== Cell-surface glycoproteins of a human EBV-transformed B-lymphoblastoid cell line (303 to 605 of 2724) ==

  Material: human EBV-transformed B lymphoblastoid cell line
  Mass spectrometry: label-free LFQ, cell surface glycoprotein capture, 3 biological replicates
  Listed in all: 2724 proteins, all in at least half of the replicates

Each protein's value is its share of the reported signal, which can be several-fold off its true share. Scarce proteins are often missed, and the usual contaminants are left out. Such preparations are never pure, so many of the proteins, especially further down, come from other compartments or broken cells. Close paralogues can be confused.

rank	symbol	protein id	description	share (ppm)
303	CTNNB1	P35222	Catenin beta-1	440
304	DDX21	Q9NR30	Nucleolar RNA helicase 2	440
305	DDX24	Q9GZR7	ATP-dependent RNA helicase DDX24	440
306	RPS4X	P62701	Small ribosomal subunit protein eS4, X isoform	440
307	RPS24	P62847	Small ribosomal subunit protein eS24	430
308	PIEZO1	Q92508	Piezo-type mechanosensitive ion channel component 1	430
309	IGF2R	P11717	Cation-independent mannose-6-phosphate receptor	430
310	HNRNPA2B1	P22626	Heterogeneous nuclear ribonucleoproteins A2/B1	430
311	HSP90AA1	P07900	Heat shock protein HSP 90-alpha	420
312	PCNA	P12004	Proliferating cell nuclear antigen	420
313	EEF1G	P26641	Elongation factor 1-gamma	420
314	STT3B	Q8TCJ2	Dolichyl-diphosphooligosaccharide--protein glycosyltransferase subunit STT3B	420
315	ATP5MG	O75964	ATP synthase F(0) complex subunit g, mitochondrial	420
316	RNF213	Q63HN8	E3 ubiquitin-protein ligase RNF213	420
317	CDK1	P06493	Cyclin-dependent kinase 1	420
318	CYBA	P13498	Cytochrome b-245 light chain	420
319	ECH1	Q13011	Delta(3,5)-Delta(2,4)-dienoyl-CoA isomerase, mitochondrial	420
320	HNRNPC	P07910	Heterogeneous nuclear ribonucleoproteins C1/C2	410
321	LMAN1	P49257	Protein ERGIC-53	410
322	KPNB1	Q14974	Importin subunit beta-1	410
323	IL3RA	P26951	Interleukin-3 receptor subunit alpha	410
324	PLXNC1	O60486	Plexin-C1	410
325	PECAM1	P16284	Platelet endothelial cell adhesion molecule	410
326	HNRNPK	P61978	Heterogeneous nuclear ribonucleoprotein K	400
327	ARF5	P84085	ADP-ribosylation factor 5	400
328	ALDH18A1	P54886	Delta-1-pyrroline-5-carboxylate synthase	400
329	LBR	Q14739	Delta(14)-sterol reductase LBR	400
330	GYPC	P04921	Glycophorin-C	400
331	HLA-C	P10321	HLA class I histocompatibility antigen, C alpha chain	400
332	FAM234A	Q9H0X4	Protein FAM234A	400
333	DOCK8	Q8NF50	Dedicator of cytokinesis protein 8	400
334	PFKP	Q01813	ATP-dependent 6-phosphofructokinase, platelet type	400
335	DAG1	Q14118	Dystroglycan 1	390
336	PPP1CA	P62136	Serine/threonine-protein phosphatase PP1-alpha catalytic subunit	390
337	CD53	P19397	Leukocyte surface antigen CD53	390
338	DDOST	P39656	Dolichyl-diphosphooligosaccharide--protein glycosyltransferase 48 kDa subunit	390
339	ERAP2	Q6P179	Endoplasmic reticulum aminopeptidase 2	390
340	MATR3	P43243	Matrin-3	390
341	RPS7	P62081	Small ribosomal subunit protein eS7	390
342	LMNB1	P20700	Lamin-B1	390
343	RBM25	P49756	RNA-binding protein 25	390
344	BTLA	Q7Z6A9	B- and T-lymphocyte attenuator	390
345	EHD4	Q9H223	EH domain-containing protein 4	380
346	H2AC20/H2AC18/H2AC14/…	Q16777	Histone H2A type 2-C	380
347	NDUFA9	Q16795	NADH dehydrogenase [ubiquinone] 1 alpha subcomplex subunit 9, mitochondrial	380
348	SLC25A12	O75746	Electrogenic aspartate/glutamate antiporter SLC25A12, mitochondrial	380
349	MKI67	P46013	Proliferation marker protein Ki-67	380
350	GOLIM4	O00461	Golgi integral membrane protein 4	380
351	SIT1	Q9Y3P8	Signaling threshold-regulating transmembrane adapter 1	380
352	COX4I1	P13073	Cytochrome c oxidase subunit 4 isoform 1, mitochondrial	380
353	XRCC5	P13010	X-ray repair cross-complementing protein 5	380
354	CFL1	P23528	Cofilin-1	370
355	CD226	Q15762	CD226 antigen	370
356	CTPS1	P17812	CTP synthase 1	370
357	RPL15	P61313	Large ribosomal subunit protein eL15	370
358	EMP3	P54852	Epithelial membrane protein 3	370
359	HSD17B10	Q99714	3-hydroxyacyl-CoA dehydrogenase type-2	370
360	NUP93	Q8N1F7	Nuclear pore complex protein Nup93	370
361	IFI16	Q16666	Gamma-interferon-inducible protein 16	370
362	CNTNAP1	P78357	Contactin-associated protein 1	360
363	SRRM2	Q9UQ35	Serine/arginine repetitive matrix protein 2	360
364	MYH10	P35580	Myosin-10	360
365	HUWE1	Q7Z6Z7	E3 ubiquitin-protein ligase HUWE1	360
366	SEC61A1	P61619	Protein transport protein Sec61 subunit alpha isoform 1	360
367	IGSF8	Q969P0	Immunoglobulin superfamily member 8	360
368	ABCF2	Q9UG63	ATP-binding cassette sub-family F member 2	360
369	FCGR2C	P31995	Low affinity immunoglobulin gamma Fc region receptor II-c	350
370	STOML2	Q9UJZ1	Stomatin-like protein 2, mitochondrial	350
371	NOMO2/NOMO3	Q5JPE7	BOS complex subunit NOMO2	350
372	VDAC3	Q9Y277	Non-selective voltage-gated ion channel VDAC3	350
373	PCBP1	Q15365	Poly(rC)-binding protein 1	350
374	SLC12A7	Q9Y666	Solute carrier family 12 member 7	350
375	CD55	P08174	Complement decay-accelerating factor	350
376	TM9SF3	Q9HD45	Transmembrane 9 superfamily member 3	350
377	FARSA	Q9Y285	Phenylalanine--tRNA ligase alpha subunit	350
378	SAMHD1	Q9Y3Z3	Deoxynucleoside triphosphate triphosphohydrolase SAMHD1	350
379	RPL27	P61353	Large ribosomal subunit protein eL27	350
380	VARS1	P26640	Valine--tRNA ligase	350
381	PTPN6	P29350	Tyrosine-protein phosphatase non-receptor type 6	340
382	ABCD3	P28288	ATP-binding cassette sub-family D member 3	340
383	DLST	P36957	Dihydrolipoyllysine-residue succinyltransferase component of 2-oxoglutarate dehydrogenase complex, mitochondrial	340
384	GPR15	P49685	G-protein coupled receptor 15	340
385	SPTBN1	Q01082	Spectrin beta chain, non-erythrocytic 1	340
386	TOP2A	P11388	DNA topoisomerase 2-alpha	340
387	HNRNPUL2	Q1KMD3	Heterogeneous nuclear ribonucleoprotein U-like protein 2	340
388	CYC1	P08574	Cytochrome c1, heme protein, mitochondrial	340
389	RAB1B	Q9H0U4	Ras-related protein Rab-1B	340
390	CTSC	P53634	Dipeptidyl peptidase 1	340
391	SFPQ	P23246	Splicing factor, proline- and glutamine-rich	340
392	HNRNPUL1	Q9BUJ2	Heterogeneous nuclear ribonucleoprotein U-like protein 1	330
393	UQCRC1	P31930	Cytochrome b-c1 complex subunit 1, mitochondrial	330
394	IRF4	Q15306	Interferon regulatory factor 4	330
395	IL4I1	Q96RQ9	L-amino-acid oxidase	330
396	SNRPD3	P62318	Small nuclear ribonucleoprotein Sm D3	330
397	ESAM	Q96AP7	Endothelial cell-selective adhesion molecule	320
398	TUBA1A	Q71U36	Tubulin alpha-1A chain	320
399	BMPR2	Q13873	Bone morphogenetic protein receptor type-2	320
400	ECE1	P42892	Endothelin-converting enzyme 1	320
401	SLC19A1	P41440	Reduced folate transporter	320
402	IDH3A	P50213	Isocitrate dehydrogenase [NAD] subunit alpha, mitochondrial	320
403	ELAVL1	Q15717	ELAV-like protein 1	320
404	M6PR	P20645	Cation-dependent mannose-6-phosphate receptor	320
405	NONO	Q15233	Non-POU domain-containing octamer-binding protein	320
406	NUP205	Q92621	Nuclear pore complex protein Nup205	320
407	SLC5A3	P53794	Sodium/myo-inositol cotransporter	320
408	SNRPD1	P62314	Small nuclear ribonucleoprotein Sm D1	320
409	NDUFS2	O75306	NADH dehydrogenase [ubiquinone] iron-sulfur protein 2, mitochondrial	320
410	CD274	Q9NZQ7	Programmed cell death 1 ligand 1	320
411	CSE1L	P55060	Exportin-2	310
412	SPTAN1	Q13813	Spectrin alpha chain, non-erythrocytic 1	310
413	TUBA1C	Q9BQE3	Tubulin alpha-1C chain	310
414	RANBP2	P49792	E3 SUMO-protein ligase RanBP2	310
415	PGAM5	Q96HS1	Serine/threonine-protein phosphatase PGAM5, mitochondrial	310
416	RPL8	P62917	Large ribosomal subunit protein uL2	300
417	MARS1	P56192	Methionine--tRNA ligase, cytoplasmic	300
418	MCM5	P33992	DNA replication licensing factor MCM5	300
419	CDH1	P12830	Cadherin-1	300
420	CD80	P33681	T-lymphocyte activation antigen CD80	300
421	PRPF40A	O75400	Pre-mRNA-processing factor 40 homolog A	300
422	FLOT2	Q14254	Flotillin-2	300
423	HSD17B12	Q53GQ0	Very-long-chain 3-oxoacyl-CoA reductase	300
424	PRPF19	Q9UMS4	Pre-mRNA-processing factor 19	300
425	DDX17	Q92841	Probable ATP-dependent RNA helicase DDX17	290
426	HNRNPA1/HNRNPA1L2	P09651	Heterogeneous nuclear ribonucleoprotein A1	290
427	PCBP2	Q15366	Poly(rC)-binding protein 2	290
428	SND1	Q7KZF4	Staphylococcal nuclease domain-containing protein 1	290
429	NIPSNAP1	Q9BPW8	Protein NipSnap homolog 1	290
430	ABCE1	P61221	ATP-binding cassette sub-family E member 1	290
431	DDX3X/DDX3Y	O00571	ATP-dependent RNA helicase DDX3X	290
432	PHGDH	O43175	D-3-phosphoglycerate dehydrogenase	290
433	XRCC6	P12956	X-ray repair cross-complementing protein 6	290
434	PANX1	Q96RD7	Pannexin-1	290
435	TECR	Q9NZ01	Very-long-chain enoyl-CoA reductase	290
436	RBBP4	Q09028	Histone-binding protein RBBP4	290
437	EIF3A	Q14152	Eukaryotic translation initiation factor 3 subunit A	290
438	RBM14	Q96PK6	RNA-binding protein 14	290
439	FLVCR1	Q9Y5Y0	Choline/ethanolamine transporter FLVCR1	290
440	VCP	P55072	Transitional endoplasmic reticulum ATPase	290
441	TMED7	Q9Y3B3	Transmembrane emp24 domain-containing protein 7	280
442	NDUFS3	O75489	NADH dehydrogenase [ubiquinone] iron-sulfur protein 3, mitochondrial	280
443	PDHB	P11177	Pyruvate dehydrogenase E1 component subunit beta, mitochondrial	280
444	RPS5	P46782	Small ribosomal subunit protein uS7	280
445	NAT10	Q9H0A0	RNA cytidine acetyltransferase	280
446	CD99L2	Q8TCZ2	CD99 antigen-like protein 2	280
447	SLC9A1	P19634	Sodium/hydrogen exchanger 1	280
448	LCP1	P13796	Plastin-2	280
449	RPS13	P62277	Small ribosomal subunit protein uS15	280
450	PPIA	P62937	Peptidyl-prolyl cis-trans isomerase A	270
451	HNRNPD	Q14103	Heterogeneous nuclear ribonucleoprotein D0	270
452	SF3B3	Q15393	Splicing factor 3B subunit 3	270
453	FLOT1	O75955	Flotillin-1	270
454	MYL6	P60660	Myosin light polypeptide 6	270
455	RFTN1	Q14699	Raftlin	270
456	DLAT	P10515	Dihydrolipoyllysine-residue acetyltransferase component of pyruvate dehydrogenase complex, mitochondrial	260
457	RPL34	P49207	Large ribosomal subunit protein eL34	260
458	NCL	P19338	Nucleolin	260
459	HNRNPL	P14866	Heterogeneous nuclear ribonucleoprotein L	260
460	SMC3	Q9UQE7	Structural maintenance of chromosomes protein 3	260
461	TMED10	P49755	Transmembrane emp24 domain-containing protein 10	260
462	LMNA	P02545	Prelamin-A/C	260
463	SLC25A20	O43772	Mitochondrial carnitine/acylcarnitine carrier protein	260
464	NNT	Q13423	NAD(P) transhydrogenase, mitochondrial	260
465	TAP2	Q03519	Antigen peptide transporter 2	260
466	SLC2A3	P11169	Solute carrier family 2, facilitated glucose transporter member 3	260
467	SDC1	P18827	Syndecan-1	260
468	CD84	Q9UIB8	SLAM family member 5	260
469	HNRNPA3	P51991	Heterogeneous nuclear ribonucleoprotein A3	250
470	EMB	Q6PCB8	Embigin	250
471	PDCD11	Q14690	Protein RRP5 homolog	250
472	ILF2	Q12905	Interleukin enhancer-binding factor 2	250
473	PELP1	Q8IZL8	Proline-, glutamic acid- and leucine-rich protein 1	250
474	TPR	P12270	Nucleoprotein TPR	250
475	TOP1	P11387	DNA topoisomerase 1	250
476	ILF3	Q12906	Interleukin enhancer-binding factor 3	250
477	MTCH2	Q9Y6C9	Mitochondrial carrier homolog 2	250
478	PACC1	Q9H813	Proton-activated chloride channel	240
479	GTF2I	P78347	General transcription factor II-I	240
480	NSUN2	Q08J23	RNA cytosine C(5)-methyltransferase NSUN2	240
481	CXCR4	P61073	C-X-C chemokine receptor type 4	240
482	CORO1A	P31146	Coronin-1A	240
483	PRPF6	O94906	Pre-mRNA-processing factor 6	240
484	TMEM33	P57088	Transmembrane protein 33	240
485	SMC1A	Q14683	Structural maintenance of chromosomes protein 1A	240
486	NDUFV1	P49821	NADH dehydrogenase [ubiquinone] flavoprotein 1, mitochondrial	240
487	ACO2	Q99798	Aconitate hydratase, mitochondrial	240
488	CCT5	P48643	T-complex protein 1 subunit epsilon	240
489	U2SURP	O15042	U2 snRNP-associated SURP motif-containing protein	240
490	PRMT1	Q99873	Protein arginine N-methyltransferase 1	230
491	STOM	P27105	Stomatin	230
492	RRP12	Q5JTH9	RRP12-like protein	230
493	MTHFD1	P11586	C-1-tetrahydrofolate synthase, cytoplasmic	230
494	UBA1	P22314	Ubiquitin-like modifier-activating enzyme 1	230
495	IFNGR1	P15260	Interferon gamma receptor 1	230
496	ERLIN2	O94905	Erlin-2	230
497	TXNDC5	Q8NBS9	Thioredoxin domain-containing protein 5	230
498	ITGAM	P11215	Integrin alpha-M	230
499	RBM39	Q14498	RNA-binding protein 39	230
500	THRAP3	Q9Y2W1	Thyroid hormone receptor-associated protein 3	230
501	SLC25A1	P53007	Tricarboxylate transport protein, mitochondrial	230
502	TMEM94	Q12767	Transmembrane protein 94	230
503	IPO5	O00410	Importin-5	230
504	SLC39A10	Q9ULF5	Zinc transporter ZIP10	230
505	HLA-E	P13747	HLA class I histocompatibility antigen, alpha chain E	230
506	PSMC5	P62195	26S proteasome regulatory subunit 8	230
507	PPP2CA/PPP2CB	P67775	Serine/threonine-protein phosphatase 2A catalytic subunit alpha isoform	220
508	SNRPB/SNRPN	P14678	Small nuclear ribonucleoprotein-associated proteins B and B'	220
509	AFG3L2	Q9Y4W6	Mitochondrial inner membrane m-AAA protease component AFG3L2	220
510	NUP214	P35658	Nuclear pore complex protein Nup214	220
511	SPG7	Q9UQ90	Mitochondrial inner membrane m-AAA protease component paraplegin	220
512	SPINT1	O43278	Kunitz-type protease inhibitor 1	220
513	CD83	Q01151	CD83 antigen	220
514	PFN1	P07737	Profilin-1	220
515	HP1BP3	Q5SSJ5	Heterochromatin protein 1-binding protein 3	220
516	ARHGEF2	Q92974	Rho guanine nucleotide exchange factor 2	220
517	TRMT10C	Q7L0Y3	tRNA methyltransferase 10 homolog C	220
518	GOT2	P00505	Aspartate aminotransferase, mitochondrial	210
519	VDAC1	P21796	Non-selective voltage-gated ion channel VDAC1	210
520	CCT4	P50991	T-complex protein 1 subunit delta	210
521	TMC8	Q8IU68	Transmembrane channel-like protein 8	210
522	SMC2	O95347	Structural maintenance of chromosomes protein 2	210
523	CD276	Q5ZPR3	CD276 antigen	210
524	NDUFA10	O95299	NADH dehydrogenase [ubiquinone] 1 alpha subcomplex subunit 10, mitochondrial	210
525	BAZ1B	Q9UIG0	Tyrosine-protein kinase BAZ1B	210
526	LPXN	O60711	Leupaxin	210
527	FLNA	P21333	Filamin-A	210
528	RAB27A	P51159	Ras-related protein Rab-27A	210
529	RAB7A	P51149	Ras-related protein Rab-7a	210
530	CD151	P48509	CD151 antigen	210
531	CNTN1	Q12860	Contactin-1	210
532	GTPBP4	Q9BZE4	GTP-binding protein 4	210
533	PSMD3	O43242	26S proteasome non-ATPase regulatory subunit 3	210
534	PRDX3	P30048	Thioredoxin-dependent peroxide reductase, mitochondrial	210
535	SON	P18583	Protein SON	200
536	LAIR1	Q6GTX8	Leukocyte-associated immunoglobulin-like receptor 1	200
537	ARF4	P18085	ADP-ribosylation factor 4	200
538	INPP5D	Q92835	Phosphatidylinositol 3,4,5-trisphosphate 5-phosphatase 1	200
539	TLN1	Q9Y490	Talin-1	200
540	PTPRG	P23470	Receptor-type tyrosine-protein phosphatase gamma	200
541	ERP44	Q9BS26	Endoplasmic reticulum resident protein 44	200
542	FN1	P02751	Fibronectin	200
543	CCT8	P50990	T-complex protein 1 subunit theta	200
544	TLR10	Q9BXR5	Toll-like receptor 10	200
545	OGDH	Q02218	2-oxoglutarate dehydrogenase complex component E1	200
546	SDHA	P31040	Succinate dehydrogenase [ubiquinone] flavoprotein subunit, mitochondrial	200
547	TUBA4A	P68366	Tubulin alpha-4A chain	200
548	CCT2	P78371	T-complex protein 1 subunit beta	200
549	SERPINH1	P50454	Serpin H1	200
550	CR1	P17927	Complement receptor type 1	200
551	SSR1	P43307	Translocon-associated protein subunit alpha	200
552	SLC25A4	P12235	ADP/ATP translocase 1	200
553	UBR4	Q5T4S7	E3 ubiquitin-protein ligase UBR4	200
554	TMC6	Q7Z403	Transmembrane channel-like protein 6	200
555	COX5B	P10606	Cytochrome c oxidase subunit 5B, mitochondrial	190
556	SLC25A13	Q9UJS0	Electrogenic aspartate/glutamate antiporter SLC25A13, mitochondrial	190
557	CCT6A	P40227	T-complex protein 1 subunit zeta	190
558	HK1	P19367	Hexokinase-1	190
559	TAP1	Q03518	Antigen peptide transporter 1	190
560	SNRNP70	P08621	U1 small nuclear ribonucleoprotein 70 kDa	190
561	FAM171A1	Q5VUB5	Protein FAM171A1	190
562	PDS5B	Q9NTI5	Sister chromatid cohesion protein PDS5 homolog B	190
563	ADAR	P55265	Double-stranded RNA-specific adenosine deaminase	190
564	UGGT1	Q9NYU2	UDP-glucose:glycoprotein glucosyltransferase 1	190
565	LONP1	P36776	Lon protease homolog, mitochondrial	190
566	CLDND1	Q9NY35	Claudin domain-containing protein 1	190
567	PGK1	P00558	Phosphoglycerate kinase 1	190
568	HSPE1	P61604	10 kDa heat shock protein, mitochondrial	190
569	QARS1	P47897	Glutamine--tRNA ligase	190
570	BDH1	Q02338	D-beta-hydroxybutyrate dehydrogenase, mitochondrial	190
571	MX1	P20591	Interferon-induced GTP-binding protein Mx1	190
572	COX6C	P09669	Cytochrome c oxidase subunit 6C	190
573	MCM3	P25205	DNA replication licensing factor MCM3	190
574	SSRP1	Q08945	FACT complex subunit SSRP1	190
575	EIF3D	O15371	Eukaryotic translation initiation factor 3 subunit D	190
576	PDIA6	Q15084	Protein disulfide-isomerase A6	180
577	MS4A1	P11836	B-lymphocyte antigen CD20	180
578	RPS27L	Q71UM5	Ribosomal protein eS27-like	180
579	SYNCRIP	O60506	Heterogeneous nuclear ribonucleoprotein Q	180
580	UPF1	Q92900	Regulator of nonsense transcripts 1	180
581	RHOG	P84095	Rho-related GTP-binding protein RhoG	180
582	NCLN	Q969V3	BOS complex subunit NCLN	180
583	SMC4	Q9NTJ3	Structural maintenance of chromosomes protein 4	180
584	GCDH	Q92947	Glutaryl-CoA dehydrogenase, mitochondrial	180
585	DNM2	P50570	Dynamin-2	180
586	PPIG	Q13427	Peptidyl-prolyl cis-trans isomerase G	180
587	ATP11B	Q9Y2G3	Phospholipid-transporting ATPase IF	180
588	SEH1L	Q96EE3	Nucleoporin SEH1	180
589	IQGAP1	P46940	Ras GTPase-activating-like protein IQGAP1	180
590	RPS17	P08708	Small ribosomal subunit protein eS17	180
591	ICOSLG	O75144	ICOS ligand	180
592	FAM120A	Q9NZB2	Constitutive coactivator of PPAR-gamma-like protein 1	180
593	PCK2	Q16822	Phosphoenolpyruvate carboxykinase [GTP], mitochondrial	180
594	ERO1A	Q96HE7	ERO1-like protein alpha	180
595	TENM3	Q9P273	Teneurin-3	180
596	TMEM237	Q96Q45	Transmembrane protein 237	180
597	RPL22	P35268	Large ribosomal subunit protein eL22	180
598	SYPL1	Q16563	Synaptophysin-like protein 1	180
599	HSPB1	P04792	Heat shock protein beta-1	170
600	H1-2	P16403	Histone H1.2	170
601	MTA2	O94776	Metastasis-associated protein MTA2	170
602	EIF3B	P55884	Eukaryotic translation initiation factor 3 subunit B	170
603	PDLIM1	O00151	PDZ and LIM domain protein 1	170
604	ETFA	P13804	Electron transfer flavoprotein subunit alpha, mitochondrial	170
605	COPB2	P35606	Coatomer subunit beta'	170